**Rattus norvegicus Kpna2, Importin subunit alpha [Q6P6T9]**

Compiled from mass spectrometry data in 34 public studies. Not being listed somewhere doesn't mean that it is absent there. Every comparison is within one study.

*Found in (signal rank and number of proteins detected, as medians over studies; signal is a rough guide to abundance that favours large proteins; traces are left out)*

- RCS cells [no. 220 of 3400 (1 study)]
- spermatocytes [no. 360 of 4300 (1 study)]
- astrocytes [no. 350 of 3700 (1 study)]
- spermatids [no. 740 of 4200 (1 study)]
- cardiomyocytes [no. 710 of 3500 (2 studies, 600 to 830)]
- INS-1 cells [no. 920 of 5000 (1 study)]
- Sertoli cells [no. 930 of 4400 (1 study)]
- cardiac fibroblasts [no. 780 of 2800 (1 study)]
- testis [no. 1100 of 4400 (2 studies, 700 to 1500)]
- left ventricle [no. 1300 of 5400 (1 study)]
- R28 cells [no. 1200 of 4200 (1 study)]
- right ventricle [no. 1400 of 5300 (1 study)]
- INS-1E cells [no. 2100 of 10000 (1 study)]
- cultured neuronal cells [no. 1900 of 6300 (1 study)]
- heart left ventricle [no. 1400 of 3300 (3 studies, 1300 to 1700)]
- left atrium [no. 1900 of 5600 (1 study)]
- right atrium [no. 2000 of 5700 (1 study)]
- NR8383 cells [no. 2000 of 6000 (1 study)]
- PC12 cells [no. 1700 of 3900 (1 study)]
- ovary [no. 1400 of 2400 (1 study)]
- heart [no. 1900 of 4400 (4 studies, 1300 to 2900)]
- cardiomyocyte-neuron co-culture [no. 1500 of 2500 (1 study)]
- liver [no. 2200 of 3700 (4 studies, 1900 to 3300)]
- atrial cardiomyocytes [no. 2400 of 4400 (1 study)]
- neurointermediate lobe of pituitary [no. 3200 of 7000 (1 study)]
- cortical neurons [no. 3000 of 4700 (1 study)]
- lung [no. 4100 of 7600 (2 studies, 3600 to 4600)]
- spinal cord [no. 4200 of 7100 (1 study)]
- bone marrow mesenchymal stromal cells [no. 4900 of 7300 (1 study)]

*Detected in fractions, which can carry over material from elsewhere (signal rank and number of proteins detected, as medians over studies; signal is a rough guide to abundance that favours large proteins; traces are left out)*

- INS-1E cells, nucleus [no. 850 of 9300 (1 study)]
- INS-1E cells, cytoplasm [no. 1400 of 6800 (1 study)]

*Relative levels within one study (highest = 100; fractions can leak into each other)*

- left ventricle 100, right ventricle 84, left atrium 49, right atrium 40
- testis 100, skeletal muscle 11, lung 9, kidney 7
- fractions of INS-1E cells: nucleus 100, cytoplasm 44, whole 21, membranes 11

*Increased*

- hearts of young Sprague-Dawley rats, males and females pooled | doxorubicin vs saline | 2.2× (n=6)
- lung tissue of rats | 24 h after oleic acid vs before treatment | 1.7× (n=3)

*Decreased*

- rat RCS chondrosarcoma cells | Torin1 vs untreated, wild type | 2× (n=4)
- rat RCS chondrosarcoma cells | Torin1 vs untreated, Fam134a knockout | 2.3× (n=4)
- rat RCS chondrosarcoma cells | Torin1 vs untreated, Fam134a/b/c triple knockout | 1.7× (n=4)
- rat RCS chondrosarcoma cells | Torin1 vs untreated, Tex264 knockout | 1.7× (n=4)

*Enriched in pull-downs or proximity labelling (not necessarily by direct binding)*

- RFP-Trap pull-downs from neonatal rat ventricular myocytes | PDE3A1-mCherry pull-down vs mCherry alone | 4.3× (n=3)

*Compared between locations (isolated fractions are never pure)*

- Rattus norvegicus | cardiac fibroblasts vs cardiomyocytes | 1.7× lower (n=3)
- Rattus norvegicus INS-1E cells | cytoplasm vs total lysate | 1.5× higher (n=3)
- Rattus norvegicus INS-1E cells | membrane fraction vs total lysate | 2.3× lower (n=3)
- Rattus norvegicus INS-1E cells | nucleus vs total lysate | 4.6× higher (n=3)
- heart tissue of rats | left atrium vs left ventricle | 1.9× lower (n=3)
- heart tissue of rats | right atrium vs right ventricle | 2× lower (n=3)
- Rattus norvegicus | testis vs kidney | 14× higher (n=4)
- Rattus norvegicus | testis vs liver | 2.5× higher (n=3)